# L-alpha-hydroxyglutaric acid gamma-lactonase (PP_2021) in Pseudomonas putida

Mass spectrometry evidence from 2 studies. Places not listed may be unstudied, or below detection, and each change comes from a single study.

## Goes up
engineered Pseudomonas putida KT2440 strain 2162 cells; gacA deletion vs parent strain: 3.1x (n=4)
Pseudomonas putida KT2440 engineered strain 2595; 24 h vs 8 h in deepwell plates: 2.7x (n=3)
Pseudomonas putida KT2440 engineered strain 2595; 48 h vs 8 h in deepwell plates: 3.1x (n=3)
Pseudomonas putida KT2440 engineered strain 2595; 24 h vs 8 h in tubes: 2.4x (n=3)